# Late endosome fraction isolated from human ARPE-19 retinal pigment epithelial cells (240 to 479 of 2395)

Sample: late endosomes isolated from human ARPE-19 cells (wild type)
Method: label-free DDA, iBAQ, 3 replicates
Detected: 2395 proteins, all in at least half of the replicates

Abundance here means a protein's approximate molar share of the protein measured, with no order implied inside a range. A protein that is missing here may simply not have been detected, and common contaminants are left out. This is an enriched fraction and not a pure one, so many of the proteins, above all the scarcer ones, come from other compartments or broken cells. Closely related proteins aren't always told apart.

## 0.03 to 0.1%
gene,accession,name,known_location
ACP2,P11117,Lysosomal acid phosphatase,lysosome
ACSL3,O95573,Fatty acid CoA ligase Acsl3,mitochondrion and peroxisome
ACSL4,O60488,Long-chain-fatty-acid--CoA ligase 4,mitochondrion and peroxisome
ACTN4,O43707,Alpha-actinin-4,nucleus and cytoplasm
AGTRAP,Q6RW13,Type-1 angiotensin II receptor-associated protein,endoplasmic reticulum and Golgi
AHNAK,Q09666,Neuroblast differentiation-associated protein AHNAK,nucleus
ALCAM,Q13740,CD166 antigen,cell membrane and cell projection
ALDH3A2,P51648,Aldehyde dehydrogenase family 3 member A2,microsome membrane and endoplasmic reticulum
ALDH3B1,P43353,Aldehyde dehydrogenase family 3 member B1,cell membrane
ANXA5,P08758,Annexin A5,
AP1G1,O43747,AP-1 complex subunit gamma-1,Golgi and cytoplasmic vesicle
AP2A1,O95782,AP-2 complex subunit alpha-1,cell membrane and membrane
APH1A,Q96BI3,Gamma-secretase subunit APH-1A,endoplasmic reticulum and Golgi
APLP2,Q06481,Amyloid beta precursor like protein 2,cell membrane and nucleus
APP,P05067,Amyloid-beta precursor protein,cell membrane and membrane
ASAH1,Q13510,Acid ceramidase,lysosome and secreted
ASPH,Q12797,Aspartyl/asparaginyl beta-hydroxylase,endoplasmic reticulum and sarcoplasmic reticulum membrane
ATP1B3,P54709,Sodium/potassium-transporting ATPase subunit beta-3,apical cell membrane and basolateral cell membrane
ATP6AP1,Q15904,V-type proton ATPase subunit S1,endoplasmic reticulum and cytoplasmic vesicle
ATP6V1F,Q16864,V-type proton ATPase subunit F,cytoplasmic vesicle and secretory vesicle
ATP6V1G1,O75348,V-type proton ATPase subunit G 1,apical cell membrane
ATP6V1H,Q9UI12,V-type proton ATPase subunit H,cytoplasmic vesicle and clathrin-coated vesicle membrane
B3GAT3,O94766,Galactosylgalactosylxylosylprotein 3-beta-glucuronosyltransferase 3,Golgi
BCAM,P50895,Basal cell adhesion molecule,cell membrane
BET1,O15155,BET1 homolog,endoplasmic reticulum and Golgi
BPNT2,Q9NX62,"Golgi-resident adenosine 3',5'-bisphosphate 3'-phosphatase",Golgi
BRI3,O95415,Membrane protein BRI3,lysosome and cytoplasm
C18orf32,Q8TCD1,UPF0729 protein C18orf32,endoplasmic reticulum and lipid droplet
CA9,Q16790,Carbonic anhydrase 9,nucleus and nucleolus
CADM4,Q8NFZ8,Cell adhesion molecule 4,membrane
CCDC47,Q96A33,PAT complex subunit CCDC47,endoplasmic reticulum and rough endoplasmic reticulum membrane
CD276,Q5ZPR3,CD276 antigen,membrane
CD55,P08174,Complement decay-accelerating factor,cell membrane and secreted
CD58,P19256,Lymphocyte function-associated antigen 3,cell membrane
CD81,P60033,CD81 antigen,cell membrane and basolateral cell membrane
CDH17,Q12864,Cadherin-17,cell membrane
CDH2,P19022,Cadherin-2,cell membrane and sarcolemma
CDIPT,O14735,CDP-diacylglycerol--inositol 3-phosphatidyltransferase,endoplasmic reticulum and cell membrane
CHMP4B,Q9H444,Charged multivesicular body protein 4b,cytoplasm and cytosol
CHMP6,Q96FZ7,Charged multivesicular body protein 6,endomembrane system and endosome membrane
CISD2,Q8N5K1,CDGSH iron-sulfur domain-containing protein 2,endoplasmic reticulum and mitochondrion
CKAP4,Q07065,Cytoskeleton-associated protein 4,endoplasmic reticulum and cell membrane
CLCN3,P51790,H(+)/Cl(-) exchange transporter 3,early endosome membrane and late endosome membrane
CLN3,Q13286,Battenin,lysosome and late endosome
CLPTM1,O96005,Putative lipid scramblase CLPTM1,membrane
CMTM7,Q96FZ5,CKLF-like MARVEL transmembrane domain-containing protein 7,membrane
COMT,P21964,Catechol O-methyltransferase,cytoplasm and cell membrane
CORO1C,Q9ULV4,Coronin-1C,cell membrane and cell projection
CPD,O75976,Carboxypeptidase D,cell membrane
CTNND1,O60716,Catenin delta-1,cell junction and adherens junction
CXADR,P78310,Coxsackievirus and adenovirus receptor,cell membrane and basolateral cell membrane
CYB5B,O43169,Cytochrome b5 type B,mitochondrion
CYP51A1,Q16850,Lanosterol 14-alpha demethylase,endoplasmic reticulum and microsome membrane
DAD1,P61803,Dolichyl-diphosphooligosaccharide--protein glycosyltransferase subunit DAD1,endoplasmic reticulum
DDOST,P39656,Dolichyl-diphosphooligosaccharide--protein glycosyltransferase 48 kDa subunit,endoplasmic reticulum
DLG1,A0A0C4DFT3,Disks large homolog 1,
DNAJC13,O75165,DnaJ homolog subfamily C member 13,early endosome and early endosome membrane
EBP,Q15125,"3-beta-hydroxysteroid-Delta(8),Delta(7)-isomerase",endoplasmic reticulum and nucleus
EEF1A1P5/EEF1A1,Q5VTE0,Putative elongation factor 1-alpha-like 3,cytoplasm
EGFR,P00533,Epidermal growth factor receptor,cell membrane and endoplasmic reticulum
EMD,P50402,Emerin,nucleus
ENO1,P06733,Alpha-enolase,cytoplasm and cell membrane
EPB41L1,A0A0C4DH22,Erythrocyte membrane protein band 4.1 like 1,
EPB41L2,O43491,Band 4.1-like protein 2,cytoplasm and cytoskeleton
ERG28,Q9UKR5,Ergosterol biosynthetic protein 28 homolog,endoplasmic reticulum
ERGIC1,Q969X5,Endoplasmic reticulum-Golgi intermediate compartment protein 1,endoplasmic reticulum and Golgi
ERP44,Q9BS26,Endoplasmic reticulum resident protein 44,endoplasmic reticulum
ESYT1,Q9BSJ8,Extended synaptotagmin-1,endoplasmic reticulum and cell membrane
FADS3,Q9Y5Q0,Fatty acid desaturase 3,endoplasmic reticulum
FAM174A,Q8TBP5,Membrane protein FAM174A,membrane
FIS1,Q9Y3D6,Mitochondrial fission 1 protein,mitochondrion and peroxisome
FLNA,P21333,Filamin-A,cytoplasm and cell cortex
FTH1,P02794,Ferritin heavy chain,cytoplasm and lysosome
GABARAPL2,P60520,Gamma-aminobutyric acid receptor-associated protein-like 2,cytoplasmic vesicle and autophagosome
GALNT7,Q86SF2,N-acetylgalactosaminyltransferase 7,Golgi
GLIPR2,Q9H4G4,Golgi-associated plant pathogenesis-related protein 1,Golgi
GNA11,P29992,Guanine nucleotide-binding protein subunit alpha-11,cell membrane and cytoplasm
GNAS,P63092,Guanine nucleotide-binding protein G(s) subunit alpha isoforms short,cell membrane
GOLM1,Q8NBJ4,Golgi membrane protein 1,Golgi
GOLT1B,Q9Y3E0,Vesicle transport protein GOT1B,Golgi
GRN,P28799,Progranulin,secreted and lysosome
HACD2,Q6Y1H2,Very-long-chain (3R)-3-hydroxyacyl-CoA dehydratase 2,endoplasmic reticulum
HM13,Q8TCT9,Signal peptide peptidase,endoplasmic reticulum and membrane
HMOX1,P09601,Heme oxygenase 1,endoplasmic reticulum
HMOX2,P30519,Heme oxygenase 2,microsome membrane and endoplasmic reticulum
HYOU1,Q9Y4L1,Hypoxia up-regulated protein 1,endoplasmic reticulum
IER3IP1,Q9Y5U9,Immediate early response 3-interacting protein 1,endoplasmic reticulum
IGF2R,P11717,Cation-independent mannose-6-phosphate receptor,Golgi and endosome membrane
IGFBP7,Q16270,Insulin-like growth factor-binding protein 7,secreted
IST1,P53990,IST1 homolog,cytoplasmic vesicle and cytoplasm
ITGA1,P56199,Integrin alpha-1,membrane
ITGB5,P18084,Integrin beta-5,cell membrane
ITM2B,Q9Y287,Integral membrane protein 2B,Golgi and cell membrane
JAGN1,Q8N5M9,Protein jagunal homolog 1,endoplasmic reticulum
LAMTOR2,Q9Y2Q5,Ragulator complex protein LAMTOR2,late endosome membrane and lysosome
LAMTOR5,O43504,Ragulator complex protein LAMTOR5,lysosome and cytoplasm
LDHA,P00338,L-lactate dehydrogenase A chain,cytoplasm
LGALS3BP,Q08380,Galectin-3-binding protein,secreted and extracellular space
LRRC59,Q96AG4,Leucine-rich repeat-containing protein 59,microsome membrane and endoplasmic reticulum
MAP1LC3B/MAP1LC3B2,Q9GZQ8,Microtubule-associated protein 1 light chain 3 beta,cytoplasmic vesicle and autophagosome membrane
MBOAT7,Q96N66,Membrane-bound acylglycerophosphatidylinositol O-acyltransferase MBOAT7,endoplasmic reticulum
MELTF,P08582,Melanotransferrin,cell membrane
MLEC,Q14165,Malectin,endoplasmic reticulum
MPZL1,O95297,Myelin protein zero-like protein 1,membrane
MT2A/MT1X/MT1G,P02795,Metallothionein-2,
MXRA7,P84157,Matrix-remodeling-associated protein 7,membrane
MYH9,P35579,Myosin-9,cytoplasm and cytoskeleton
MYL6,G8JLA2,Myosin light chain 6,
NAPA,P54920,Alpha-soluble NSF attachment protein,cell membrane
NCSTN,Q92542,Nicastrin,membrane and cytoplasmic vesicle membrane
NECTIN2,Q92692,Nectin-2,cell membrane
NPC2,P61916,NPC intracellular cholesterol transporter 2,secreted and endoplasmic reticulum
NPTN,Q9Y639,Neuroplastin,cell membrane and postsynaptic density
NQO1,P15559,NAD(P)H dehydrogenase [quinone] 1,cytoplasm and cytosol
NSDHL,Q15738,"Sterol-4-alpha-carboxylate 3-dehydrogenase, decarboxylating",endoplasmic reticulum and lipid droplet
NT5E,P21589,5'-nucleotidase,cell membrane
ORMDL3,Q8N138,ORM1-like protein 3,endoplasmic reticulum
OSTM1,Q86WC4,Osteopetrosis-associated transmembrane protein 1,lysosome
PDIA4,P13667,Protein disulfide-isomerase A4,endoplasmic reticulum and melanosome
PDIA5,Q14554,Protein disulfide-isomerase A5,endoplasmic reticulum
PIP4P1,Q86T03,"Type 1 phosphatidylinositol 4,5-bisphosphate 4-phosphatase",late endosome membrane and lysosome
PLOD2,E7ETU9,"Procollagen-lysine,2-oxoglutarate 5-dioxygenase 2",
PLSCR1,O15162,Phospholipid scramblase 1,cell membrane and nucleus
PLSCR3,Q9NRY6,Phospholipid scramblase 3,mitochondrion and nucleus
PPP1CA,P62136,Serine/threonine-protein phosphatase PP1-alpha catalytic subunit,cytoplasm and nucleus
PRAF2,O60831,PRA1 family protein 2,endosome membrane
PRAME,P78395,Melanoma antigen preferentially expressed in tumors,nucleus and chromosome
PRCP,P42785,Lysosomal Pro-X carboxypeptidase,lysosome
PRDX1,Q06830,Peroxiredoxin-1,cytoplasm and melanosome
PRNP,P04156,Major prion protein,cell membrane and Golgi
PRXL2A,Q9BRX8,Peroxiredoxin-like 2A,cytoplasm and secreted
PVR,P15151,Poliovirus receptor,cell membrane and secreted
QSOX2,Q6ZRP7,Sulfhydryl oxidase 2,membrane and secreted
RAB13,P51153,Ras-related protein Rab-13,cell membrane and cytoplasmic vesicle membrane
RAB18,Q9NP72,Ras-related protein Rab-18,endoplasmic reticulum and Golgi
RAB29,O14966,Ras-related protein Rab-7L1,cell membrane and cytoplasm
RAB34,Q9BZG1,Ras-related protein Rab-34,cytoplasm and Golgi
RAB35,Q15286,Ras-related protein Rab-35,cell membrane and membrane
RAB5A,P20339,Ras-related protein Rab-5A,cell membrane and early endosome membrane
RAB5B,P61020,Ras-related protein Rab-5B,cell membrane and early endosome membrane
RALB,P11234,Ras-related protein Ral-B,cell membrane and midbody
RAP1A,P62834,Ras-related protein Rap-1A,cell membrane and cytoplasm
RARRES2,Q99969,Retinoic acid receptor responder protein 2,secreted
RDH11,Q8TC12,Retinol dehydrogenase 11,endoplasmic reticulum
RDH14,Q9HBH5,Retinol dehydrogenase 14,
RDX,P35241,Radixin,cell membrane and cytoplasm
RER1,O15258,Protein RER1,Golgi
RP2,O75695,Protein XRP2,cell membrane and cell projection
RPL10A,P62906,Large ribosomal subunit protein uL1,cytoplasm
RPL11,P62913,Large ribosomal subunit protein uL5,nucleus and nucleolus
RPL13A,P40429,Large ribosomal subunit protein uL13,cytoplasm
RPL14,P50914,Large ribosomal subunit protein eL14,cytoplasm
RPL15,P61313,Large ribosomal subunit protein eL15,cytoplasm
RPL18A,Q02543,Large ribosomal subunit protein eL20,cytoplasm
RPL21,P46778,Large ribosomal subunit protein eL21,cytoplasm and cytosol
RPL22,P35268,Large ribosomal subunit protein eL22,cytoplasm
RPL27,P61353,Large ribosomal subunit protein eL27,cytoplasm and cytosol
RPL27A,P46776,Large ribosomal subunit protein uL15,cytoplasm
RPL29,P47914,Large ribosomal subunit protein eL29,cytoplasm
RPL3,P39023,Large ribosomal subunit protein uL3,nucleus and nucleolus
RPL32,P62910,Large ribosomal subunit protein eL32,cytoplasm
RPL36,Q9Y3U8,Large ribosomal subunit protein eL36,cytoplasm and cytosol
RPS18,P62269,Small ribosomal subunit protein uS13,cytoplasm
RPS27L,Q71UM5,Ribosomal protein eS27-like,
RPS9,P46781,Small ribosomal subunit protein uS4,cytoplasm and nucleus
RTN1,Q16799,Reticulon-1,endoplasmic reticulum and Golgi
SACM1L,Q9NTJ5,Phosphatidylinositol-3-phosphatase SAC1,endoplasmic reticulum and Golgi
SC5D,O75845,Lathosterol oxidase,endoplasmic reticulum
SDCBP,O00560,Syntenin-1,cell junction and focal adhesion
SEC23A,Q15436,Protein transport protein Sec23A,cytoplasmic vesicle and copii-coated vesicle membrane
SEC61A1/SEC61A2,P61619,Protein transport protein Sec61 subunit alpha isoform 1,endoplasmic reticulum
SERINC1,Q9NRX5,Serine incorporator 1,endoplasmic reticulum
SFT2D2,O95562,Vesicle transport protein SFT2B,membrane
SIGMAR1,Q99720,Sigma non-opioid intracellular receptor 1,nucleus and cytoplasmic vesicle
SLC12A4,Q9UP95,Solute carrier family 12 member 4,cell membrane
SLC15A4,Q8N697,Solute carrier family 15 member 4,lysosome and endosome membrane
SLC17A5,Q9NRA2,Sialin,basolateral cell membrane and cytoplasmic vesicle
SLC29A1,Q99808,Equilibrative nucleoside transporter 1,basolateral cell membrane and apical cell membrane
SLC2A6,Q9UGQ3,"Solute carrier family 2, facilitated glucose transporter member 6",lysosome
SLC30A7,Q8NEW0,Zinc transporter 7,Golgi and cytoplasmic vesicle
SLC31A1,O15431,High affinity copper uptake protein 1,cell membrane and early endosome membrane
SLC38A1,Q9H2H9,Sodium-coupled neutral amino acid symporter 1,cell membrane
SLC67A1,Q96BI1,Solute carrier family 67 member A1,apical cell membrane
SLC7A1,P30825,High affinity cationic amino acid transporter 1,cell membrane
SLC7A8,Q9UHI5,Large neutral amino acids transporter small subunit 2,cell membrane and basolateral cell membrane
SNX3,O60493,Sorting nexin-3,early endosome and cytoplasmic vesicle
SNX5,Q9Y5X3,Sorting nexin-5,endosome and early endosome
SNX6,Q9UNH7,Sorting nexin-6,early endosome and early endosome membrane
SPARC,P09486,SPARC,secreted and extracellular space
SPNS1,Q9H2V7,Protein spinster homolog 1,lysosome and mitochondrion
SPTLC1,O15269,Serine palmitoyltransferase 1,endoplasmic reticulum
SQSTM1,Q13501,Sequestosome-1,cytoplasmic vesicle and autophagosome
SRC,P12931,Proto-oncogene tyrosine-protein kinase Src,cell membrane and mitochondrion
SRPRA,P08240,Signal recognition particle receptor subunit alpha,endoplasmic reticulum
SRPRB,Q9Y5M8,Signal recognition particle receptor subunit beta,endoplasmic reticulum
SSR1,P43307,Translocon-associated protein subunit alpha,endoplasmic reticulum
STARD3NL,O95772,STARD3 N-terminal-like protein,late endosome membrane
STOM,P27105,Stomatin,cell membrane and cytoplasm
STT3A,P46977,Dolichyl-diphosphooligosaccharide--protein glycosyltransferase subunit STT3A,endoplasmic reticulum
STX12,Q86Y82,Syntaxin-12,endosome membrane and Golgi
STX4,Q12846,Syntaxin-4,cell membrane and cell projection
STX8,Q9UNK0,Syntaxin-8,membrane
STXBP3,O00186,Syntaxin-binding protein 3,cytoplasm and cytosol
SURF4,O15260,Surfeit locus protein 4,endoplasmic reticulum and Golgi
SYPL1,C9JYN0,Synaptophysin like 1,
TAGLN2,P37802,Transgelin-2,
TCIRG1,Q13488,V-type proton ATPase 116 kDa subunit a 3,membrane
TGOLN2,O43493,Trans-Golgi network integral membrane protein 2,cell membrane and Golgi
THEM6,Q8WUY1,Protein THEM6,secreted
TIMP2,P16035,Metalloproteinase inhibitor 2,secreted
TM7SF3,Q9NS93,Transmembrane 7 superfamily member 3,cell membrane
TM9SF1,O15321,Transmembrane 9 superfamily member 1,lysosome and cytoplasmic vesicle
TM9SF4,Q92544,Transmembrane 9 superfamily member 4,membrane and Golgi
TMBIM1,Q969X1,Protein lifeguard 3,membrane and lysosome
TMED3,Q9Y3Q3,Transmembrane emp24 domain-containing protein 3,endoplasmic reticulum and Golgi
TMED5,Q9Y3A6,Transmembrane emp24 domain-containing protein 5,endoplasmic reticulum and Golgi
TMEM106B,Q9NUM4,Transmembrane protein 106B,late endosome membrane and lysosome
TMEM256,Q8N2U0,Transmembrane protein 256,membrane
TMEM30A,Q9NV96,Cell cycle control protein 50A,membrane and cell membrane
TMEM41B,Q5BJD5,Transmembrane protein 41B,endoplasmic reticulum and endomembrane system
TMEM43,Q9BTV4,Transmembrane protein 43,endoplasmic reticulum and nucleus
TMEM87A,Q8NBN3,Transmembrane protein 87A,cell membrane and Golgi
TMEM9,Q9P0T7,Proton-transporting V-type ATPase complex assembly regulator TMEM9,lysosome and late endosome membrane
TMEM97,Q5BJF2,Sigma intracellular receptor 2,rough endoplasmic reticulum membrane and nucleus
TMX1,Q9H3N1,Thioredoxin-related transmembrane protein 1,endoplasmic reticulum and mitochondrion
TMX3,Q96JJ7,Protein disulfide-isomerase TMX3,endoplasmic reticulum
TSPAN4,O14817,Tetraspanin-4,cell membrane
TTYH3,Q9C0H2,Protein tweety homolog 3,cell membrane
TUBA1B,P68363,Tubulin alpha-1B chain,cytoplasm and cytoskeleton
TYRP1,P17643,"5,6-dihydroxyindole-2-carboxylic acid oxidase",melanosome membrane
UBTF,P17480,Nucleolar transcription factor 1,nucleus and nucleolus
UBXN4,Q92575,UBX domain-containing protein 4,endoplasmic reticulum and nucleus
VAMP5,O95183,Vesicle-associated membrane protein 5,cell membrane and endomembrane system
VAMP7,P51809,Vesicle-associated membrane protein 7,cytoplasmic vesicle and secretory vesicle membrane
VDAC3,Q9Y277,Non-selective voltage-gated ion channel VDAC3,mitochondrion and membrane
VTI1A,Q96AJ9,Vesicle transport through interaction with t-SNAREs homolog 1A,cytoplasmic vesicle and Golgi
YIF1A,O95070,Protein YIF1A,endoplasmic reticulum and Golgi
YIPF4,Q9BSR8,Protein YIPF4,Golgi
YIPF5,Q969M3,Protein YIPF5,endoplasmic reticulum and Golgi
YWHAE,P62258,14-3-3 protein epsilon,nucleus and cytoplasm